## Rattus norvegicus Wbp2 (WW domain-binding protein 2)

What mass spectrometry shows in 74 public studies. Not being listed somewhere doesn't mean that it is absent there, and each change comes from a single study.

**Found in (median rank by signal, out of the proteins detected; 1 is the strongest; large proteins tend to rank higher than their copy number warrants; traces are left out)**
• cultured neuronal cells | #700 of 6300 (1 study)
• trigeminal ganglion | #770 of 4800 (1 study)
• cerebellar white matter | #840 of 4900 (1 study)
• frontal cortex | #920 of 5800 (2 studies, 790 to 1000)
• cerebellum molecular layer | #880 of 5100 (1 study)
• NR8383 cells | #1000 of 6000 (1 study)
• spermatids | #860 of 4200 (1 study)
• blood | #500 of 1400 (1 study)
• spermatocytes | #910 of 4300 (1 study)
• hippocampus | #1000 of 4400 (9 studies, middle half 880 to 1300)
• cardiomyocytes | #920 of 3500 (4 studies, 630 to 1800)
• primitive heart tube | #1300 of 7100 (1 study)
• PC12 cells | #990 of 3600 (3 studies, 520 to 2300)
• medial prefrontal cortex | #1200 of 4500 (1 study)
• brain | #980 of 3000 (8 studies, middle half 860 to 1400)
• spinal cord | #1400 of 5500 (4 studies, 1100 to 2200)
• cerebral cortex | #1200 of 3900 (1 study)
• Sertoli cells | #1300 of 4400 (1 study)
• INS-1E cells | #1900 of 10000 (1 study)
• oligodendrocyte precursor cells | #1200 of 3400 (1 study)
• INS-1 832/13 cells | #1200 of 3200 (1 study)
• medial amygdala | #1400 of 4500 (1 study)
• neocortex | #1300 of 3300 (1 study)
• lung | #1600 of 5100 (3 studies, 1600 to 2100)
• kidney tubules | #1800 of 5900 (1 study)
• glomerulus | #1900 of 6200 (1 study)
• RCS cells | #1400 of 3400 (1 study)
• lateral septum | #1500 of 3800 (1 study)
• visual cortex | #1100 of 1900 (1 study)
• cortical neurons | #1500 of 3300 (2 studies, 620 to 2400)
• liver | #2000 of 5900 (2 studies, 1700 to 2300)
• testis | #1400 of 2900 (3 studies, 1400 to 1600)
• left atrium | #2000 of 5600 (1 study)
• thymus | #1800 of 3800 (1 study)
• heart primordium | #2500 of 7200 (1 study)
• nucleus accumbens | #2300 of 5900 (2 studies, 2200 to 2300)
• right atrium | #2300 of 5700 (1 study)
• neurointermediate lobe of pituitary | #2600 of 7400 (2 studies, 1400 to 3900)
• heart | #2100 of 4500 (6 studies, 980 to 3200)
• heart left ventricle | #1800 of 3300 (4 studies, 1600 to 2000)
• bone marrow mesenchymal stromal cells | #3100 of 7300 (1 study)
• astrocytes | #2200 of 3700 (1 study)
• right ventricle | #2700 of 5300 (1 study)
• left ventricle | #2700 of 5400 (1 study)
• submandibular gland | #2600 of 4700 (1 study)
• INS-1 cells | #2800 of 5000 (1 study)
• kidney | #3500 of 7300 (3 studies, 2100 to 3600)

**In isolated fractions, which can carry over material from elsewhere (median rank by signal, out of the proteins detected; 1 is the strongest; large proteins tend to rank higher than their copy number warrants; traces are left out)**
• cultured neuronal cells, culture medium | #530 of 2900 (1 study)
• frontal cortex, synaptosomes | #840 of 6700 (1 study)
• INS-1E cells, cytoplasm | #860 of 6800 (1 study)

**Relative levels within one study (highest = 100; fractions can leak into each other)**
• brain 100, testis 30, heart 27, lung 26, down to liver 9
• testis 100, lung 79, kidney 60, skeletal muscle 33
• microvascular fragment spheroids 100, angiotumoroids 72, tumor cell spheroids 48
• fractions of INS-1E cells: cytoplasm 100, whole 28, nucleus 9, membranes 3

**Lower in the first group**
• Tbx18 transduction vs GFP transduction [neonatal rat ventricular myocytes in culture]: 1.4-fold (n=5)
• ATG5 knockout vs wild type [rat PC12 cells (total cell lysate)]: 1.6-fold (n=3)
• Torin1 vs untreated, wild type [rat RCS chondrosarcoma cells]: 1.6-fold (n=4)
• Torin1 vs untreated, Tex264 knockout [rat RCS chondrosarcoma cells]: 1.6-fold (n=4)

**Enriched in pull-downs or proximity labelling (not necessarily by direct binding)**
• Lys63-ubiquitin pull-down vs control pull-down [pull-downs from primary rat cortical neuron cultures]: quantified only in K63 ubiquitin (n=3)

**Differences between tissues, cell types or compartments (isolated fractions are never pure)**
• brain vs liver [Rattus norvegicus]: quantified only in brain (n=3)
• defect callus with scaffold vs contralateral bone, non-diabetic rats, 21 days [femoral bone tissue of rats]: 1.5-fold lower (n=4)
• defect callus with scaffold vs contralateral bone, diabetic rats, 21 days [femoral bone tissue of rats]: 1.7-fold lower (n=4)
• cytoplasm vs total lysate [Rattus norvegicus INS-1E cells]: 2.7-fold higher (n=3)
• membrane fraction vs total lysate [Rattus norvegicus INS-1E cells]: 11-fold lower (n=3)
• nucleus vs total lysate [Rattus norvegicus INS-1E cells]: 3.4-fold lower (n=3)
• left atrium vs left ventricle [heart tissue of rats]: 1.9-fold higher (n=3)
• liver vs brain [Rattus norvegicus]: 12-fold lower (n=8, technical repeats)
• leg muscle vs kidney [Rattus norvegicus]: 1.7-fold lower (n=4)
• testis vs kidney [Rattus norvegicus]: 1.7-fold higher (n=4)